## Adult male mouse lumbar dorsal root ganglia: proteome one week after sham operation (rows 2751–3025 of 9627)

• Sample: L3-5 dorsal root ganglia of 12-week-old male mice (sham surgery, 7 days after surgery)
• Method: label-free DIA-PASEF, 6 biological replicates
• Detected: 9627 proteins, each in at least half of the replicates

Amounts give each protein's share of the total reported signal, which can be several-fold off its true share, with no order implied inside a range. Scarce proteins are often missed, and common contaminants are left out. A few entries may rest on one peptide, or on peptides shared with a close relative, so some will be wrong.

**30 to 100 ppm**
Aatk (Serine/threonine-protein kinase LMTK1); Abca8b (ABC-type organic anion transporter ABCA8B); Abcb9 (ABC-type oligopeptide transporter ABCB9); Abcf3 (ATP-binding cassette sub-family F member 3); Abhd10 (Palmitoyl-protein thioesterase ABHD10, mitochondrial); Ablim1 (Actin-binding LIM protein 1); Abr (Active breakpoint cluster region-related protein); Abracl (Costars family protein ABRACL); Ace2 (Angiotensin-converting enzyme 2); Actl6a (Actin-like protein 6A); Ado (2-aminoethanethiol dioxygenase); Aebp1 (Adipocyte enhancer-binding protein 1); Afap1 (Actin filament-associated protein 1); Aktip (AKT-interacting protein); Aldh1l1 (Cytosolic 10-formyltetrahydrofolate dehydrogenase); Aldh5a1 (Succinate-semialdehyde dehydrogenase, mitochondrial); Amacr (Alpha-methylacyl-CoA racemase); Ankfy1 (Rabankyrin-5); Ankrd46 (Ankyrin repeat domain-containing protein 46); Apba1/Apba2 (Amyloid-beta A4 precursor protein-binding family A member 1); Apip (Methylthioribulose-1-phosphate dehydratase); Aplp2/App (Amyloid beta precursor like protein 2); Arhgap39 (Rho GTPase-activating protein 39); Armc6 (Armadillo repeat-containing protein 6); Arpc1a (Actin-related protein 2/3 complex subunit 1A); Atg4b (Cysteine protease ATG4B); Atg7 (Ubiquitin-like modifier-activating enzyme ATG7); Atp6ap1 (V-type proton ATPase subunit S1); Bcap29 (B-cell receptor-associated protein 29); Bicd2 (Protein bicaudal D homolog 2).
Bicra (BRD4-interacting chromatin-remodeling complex-associated protein); Bpgm (Bisphosphoglycerate mutase); C8b (Complement component C8 beta chain); Camlg (Guided entry of tail-anchored proteins factor CAMLG); Card19 (Caspase recruitment domain-containing protein 19); Carmil1 (F-actin-uncapping protein LRRC16A); Carns1 (Carnosine synthase 1); Cbx5 (Chromobox protein homolog 5); Ccdc51 (Mitochondrial potassium channel); Cd55 (Complement decay-accelerating factor, GPI-anchored); Cfap20 (Cilia- and flagella-associated protein 20); Cfap36 (Cilia- and flagella-associated protein 36); Cfi (Complement factor I); Chd4/Chd5 (Chromodomain-helicase-DNA-binding protein 4); Chmp2b (Charged multivesicular body protein 2b); Chmp6 (Charged multivesicular body protein 6); Chst2 (Carbohydrate sulfotransferase 2); Ciapin1 (Anamorsin); Clcn6 (H(+)/Cl(-) exchange transporter 6); Clip1/Clip2 (CAP-Gly domain-containing linker protein 1); Cog5 (Conserved oligomeric Golgi complex subunit 5); Col2a1 (Collagen alpha-1(II) chain); Comtd1 (Catechol O-methyltransferase domain-containing protein 1); Coro2a (Coronin-2A); Cpe (Carboxypeptidase E); Cpsf4 (Cleavage and polyadenylation specificity factor subunit 4); Cpsf7 (Cleavage and polyadenylation specificity factor subunit 7); Cpt1c (Palmitoyl thioesterase CPT1C); Crabp1 (Cellular retinoic acid-binding protein 1); Crocc (Rootletin).
Cryl1 (Lambda-crystallin homolog); Csnk1a1 (Casein kinase I isoform alpha); Csnk1d/Csnk1e (Casein kinase I isoform delta); Ctbp2 (C-terminal-binding protein 2); Ctdp1 (RNA polymerase II subunit A C-terminal domain phosphatase); Ctif (CBP80/20-dependent translation initiation factor); Cul5 (Cullin-5); Cux1; Cyp20a1 (Cytochrome P450 20A1); Ddrgk1 (DDRGK domain-containing protein 1); Deptor (DEP domain-containing mTOR-interacting protein); Dgkh (Diacylglycerol kinase eta); Dhx36 (ATP-dependent DNA/RNA helicase DHX36); Dip2b (Disco-interacting protein 2 homolog B); Dnaja4 (DnaJ homolog subfamily A member 4); Dnajb14 (DnaJ homolog subfamily B member 14); Dock6/Dock7 (Dedicator of cytokinesis protein 6); Dock7 (Dedicator of cytokinesis protein 7); Dtd1 (D-aminoacyl-tRNA deacylase 1); Dym (Dymeclin); Dynll2 (Dynein light chain 2, cytoplasmic); Eif5b (Eukaryotic translation initiation factor 5B); Elapor2 (Endosome/lysosome-associated apoptosis and autophagy regulator family member 2); Erap1 (Endoplasmic reticulum aminopeptidase 1); Erg28 (Ergosterol biosynthetic protein 28 homolog); Ergic3 (Endoplasmic reticulum-Golgi intermediate compartment protein 3); Ethe1 (Persulfide dioxygenase ETHE1, mitochondrial); Exoc7 (Exocyst complex component 7); Fam177a1 (Protein FAM177A1); Fastkd2 (FAST kinase domain-containing protein 2, mitochondrial).
Fdx1 (Adrenodoxin, mitochondrial); Frmd4a (FERM domain-containing protein 4A); Fsd1 (Fibronectin type III and SPRY domain-containing protein 1); Fxyd2 (Sodium/potassium-transporting ATPase subunit gamma); Gde1 (Glycerophosphodiester phosphodiesterase 1); Gja1 (Gap junction alpha-1 protein); Gjb1 (Gap junction beta-1 protein); Glrx5 (Glutaredoxin-related protein 5, mitochondrial); Gmpr2 (GMP reductase 2); Gna12 (Guanine nucleotide-binding protein subunit alpha-12); Gnl1 (Guanine nucleotide-binding protein-like 1); Gnpda1/Gnpda2 (Glucosamine-6-phosphate deaminase 1); Gpm6a (Neuronal membrane glycoprotein M6-a); Gskip (GSK3B-interacting protein); Gstm7 (Glutathione S-transferase Mu 7); Gtf2h2 (General transcription factor IIH subunit 2); Gtf3c1 (General transcription factor 3C polypeptide 1); H2-Aa; Hcfc1 (Host cell factor 1); Hmgcl (Hydroxymethylglutaryl-CoA lyase, mitochondrial); Hpcal4/Vsnl1 (Hippocalcin-like protein 4); Htatsf1 (17S U2 SnRNP complex component HTATSF1); Hypk (Huntingtin-interacting protein K); Iah1 (Isoamyl acetate-hydrolyzing esterase 1 homolog); Iglon5 (IgLON family member 5); Impact (Protein IMPACT); Inf2 (Inverted formin-2); Iscu (Iron-sulfur cluster assembly enzyme ISCU); Isoc1 (Isochorismatase domain-containing protein 1); Itih4 (Inter alpha-trypsin inhibitor, heavy chain 4).
Kank4 (KN motif and ankyrin repeat domain-containing protein 4); Kif3a (Kinesin-like protein KIF3A); Lamtor4 (Ragulator complex protein LAMTOR4); Letmd1 (LETM1 domain-containing protein 1); Lrrc47 (Leucine-rich repeat-containing protein 47); Ltf (Lactotransferrin); Luc7l3 (Luc7-like protein 3); Lyrm4 (LYR motif-containing protein 4); Lztfl1 (Leucine zipper transcription factor-like protein 1); Macrod1 (ADP-ribose glycohydrolase MACROD1); Map2k2 (Dual specificity mitogen-activated protein kinase kinase 2); Marchf5 (E3 ubiquitin-protein ligase MARCHF5); Mark1/Mark3 (Serine/threonine-protein kinase MARK1); Mbl1 (Mannose-binding protein A); Mboat7 (Membrane-bound acylglycerophosphatidylinositol O-acyltransferase MBOAT7); Micu1 (Calcium uptake protein 1, mitochondrial); Mid1ip1 (Mid1-interacting protein 1); Mmab (Corrinoid adenosyltransferase MMAB); Mmut (Methylmalonyl-CoA mutase, mitochondrial); Mob1a/Mob1b (MOB kinase activator 1A); Mrpl16 (Large ribosomal subunit protein uL16m); Mrpl44 (Large ribosomal subunit protein mL44); Mrpl49 (Large ribosomal subunit protein mL49); Mrpl9 (Large ribosomal subunit protein bL9m); Mrps31 (Small ribosomal subunit protein mS31); Mtmr2 (Phosphatidylinositol-3,5-bisphosphate 3-phosphatase MTMR2); Mtor (Serine/threonine-protein kinase mTOR); Mturn (Maturin); Ndufa1 (NADH dehydrogenase [ubiquinone] 1 alpha subcomplex subunit 1); Nebl.
Necab1 (N-terminal EF-hand calcium-binding protein 1); Nfasc (Neurofascin); Nme3 (Nucleoside diphosphate kinase 3); Npepl1 (Probable aminopeptidase NPEPL1); Nrdc (Nardilysin); Nsun2 (RNA cytosine C(5)-methyltransferase NSUN2); Oplah (5-oxoprolinase); Osbpl9 (Oxysterol-binding protein-related protein 9); Pabpn1 (Polyadenylate-binding protein 2); Paip1 (Polyadenylate-binding protein-interacting protein 1); Palmd (Palmdelphin); Pals1 (Protein PALS1); Pam16 (Mitochondrial import inner membrane translocase subunit TIM16); Papss1 (Bifunctional 3'-phosphoadenosine 5'-phosphosulfate synthase 1); Pcolce (Procollagen C-endopeptidase enhancer 1); Pde1c (Dual specificity calcium/calmodulin-dependent 3',5'-cyclic nucleotide phosphodiesterase 1C); Pex19 (Peroxisomal biogenesis factor 19); Pgm3 (Phosphoacetylglucosamine mutase); Phyhip (Phytanoyl-CoA hydroxylase-interacting protein); Plcd1 (1-phosphatidylinositol 4,5-bisphosphate phosphodiesterase delta-1); Pmpcb (Mitochondrial-processing peptidase subunit beta); Pnpla6 (Patatin-like phospholipase domain-containing protein 6); Ppfia2 (Liprin-alpha-2); Ppil1 (Peptidyl-prolyl cis-trans isomerase-like 1); Ppm1b (Protein phosphatase 1B); Ppp2cb (Serine/threonine-protein phosphatase 2A catalytic subunit beta isoform); Ppp2r5e (Serine/threonine-protein phosphatase 2A 56 kDa regulatory subunit epsilon isoform); Prg2 (Bone marrow proteoglycan); Prmt5 (Protein arginine N-methyltransferase 5); Prpf6 (Pre-mRNA-processing factor 6).
Prrc2a (Protein PRRC2A); Psmf1 (Proteasome inhibitor PI31 subunit); Ptgfrn (Prostaglandin F2 receptor negative regulator); Ptgr3 (Prostaglandin reductase-3); Ptn (Pleiotrophin); Ptpn23 (Tyrosine-protein phosphatase non-receptor type 23); Rab28 (Ras-related protein Rab-28); Rab32 (Ras-related protein Rab-32); Rab8a (Ras-related protein Rab-8A); Rabggta (Geranylgeranyl transferase type-2 subunit alpha); Rabif (Guanine nucleotide exchange factor MSS4); Rap1gap2 (Rap1 GTPase-activating protein 2); Rasa3 (Ras GTPase-activating protein 3); Rb1cc1 (RB1-inducible coiled-coil protein 1); Rbbp7 (Histone-binding protein RBBP7); Rdh14 (Retinol dehydrogenase 14); Ric8a (Chaperone Ric-8A); Rnf31 (E3 ubiquitin-protein ligase RNF31); Rock1/Rock2 (Rho-associated protein kinase 1); Rprd1b (Regulation of nuclear pre-mRNA domain-containing protein 1B); Sap18 (Histone deacetylase complex subunit SAP18); Scamp1 (Secretory carrier-associated membrane protein 1); Scamp5 (Secretory carrier-associated membrane protein 5); Scd1/Scd2 (Acyl-CoA desaturase 1); Scg2 (Secretogranin-2); Scrib (Protein scribble homolog); Sdf4 (45 kDa calcium-binding protein); Sec24a (Protein transport protein Sec24A); Selenom (Selenoprotein M); Serinc1 (Serine incorporator 1).
Serping1 (Plasma protease C1 inhibitor); Sestd1 (SEC14 domain and spectrin repeat-containing protein 1); Setd7 (Histone-lysine N-methyltransferase SETD7); Sfxn5 (Sideroflexin-5); Sgtb (Small glutamine-rich tetratricopeptide repeat-containing protein beta); Shoc2 (Leucine-rich repeat protein SHOC-2); Sirpa (Tyrosine-protein phosphatase non-receptor type substrate 1); Skic8 (Superkiller complex protein 8); Slc25a24 (Mitochondrial adenyl nucleotide antiporter SLC25A24); Slc25a51 (Mitochondrial nicotinamide adenine dinucleotide transporter SLC25A51); Slc37a1 (Glucose-6-phosphate exchanger SLC37A1); Slc39a7 (Zinc transporter SLC39A7); Slc44a3 (Choline transporter-like protein 3); Slc6a17 (Sodium-dependent neutral amino acid transporter SLC6A17); Slc9a6 (Sodium/hydrogen exchanger 6); Sltm (SAFB-like transcription modulator); Smarca5 (SWI/SNF-related matrix-associated actin-dependent regulator of chromatin subfamily A member 5); Smg8 (Nonsense-mediated mRNA decay factor SMG8); Smim1 (Small integral membrane protein 1); Snrnp40 (U5 small nuclear ribonucleoprotein 40 kDa protein); Snx9 (Sorting nexin-9); Spart (Spartin); Spcs3 (Signal peptidase complex subunit 3); Specc1l (Cytospin-A); Stbd1 (Starch-binding domain-containing protein 1); Stoml3 (Stomatin-like protein 3); Strn (Striatin); Supt5h (Transcription elongation factor SPT5); Supt6h (Transcription elongation factor SPT6); Surf1 (Surfeit locus protein 1).
Tes (Testin); Tex2 (Testis-expressed protein 2); Tfam (Transcription factor A, mitochondrial); Thoc2 (THO complex subunit 2); Thoc6 (THO complex subunit 6 homolog); Timm23 (Mitochondrial import inner membrane translocase subunit Tim23); Tiprl (TIP41-like protein); Tm7sf2 (Delta(14)-sterol reductase TM7SF2); Tmem19 (Transmembrane protein 19); Top2b (DNA topoisomerase 2-beta); Tpsb2 (Tryptase beta-2); Trim25 (E3 ubiquitin/ISG15 ligase TRIM25); Trim46 (Tripartite motif-containing protein 46); Tsnax (Translin-associated protein X); Txndc9 (Thioredoxin domain-containing protein 9); Uap1 (UDP-N-acetylhexosamine pyrophosphorylase); Ubac2 (Ubiquitin-associated domain-containing protein 2); Ubash3b (Ubiquitin-associated and SH3 domain-containing protein B); Ubl5 (Ubiquitin-like protein 5); Ubtf (Nucleolar transcription factor 1); Vamp3 (Vesicle-associated membrane protein 3); Vasp (Vasodilator-stimulated phosphoprotein); Vps13a (Intermembrane lipid transfer protein VPS13A); Vps13c (Intermembrane lipid transfer protein VPS13C); Vps16 (Vacuolar protein sorting-associated protein 16 homolog); Vps25 (Vacuolar protein-sorting-associated protein 25); Vps28 (Vacuolar protein sorting-associated protein 28 homolog); Wbp11 (WW domain-binding protein 11); Wdr37 (WD repeat-containing protein 37); Wdr44 (WD repeat-containing protein 44).
Wdr6 (tRNA (34-2'-O)-methyltransferase regulator WDR6); Xpo7 (Exportin-7); Zc3h11a (Zinc finger CCCH domain-containing protein 11A); Znf830 (Zinc finger protein 830); Zyg11b (Protein zyg-11 homolog B).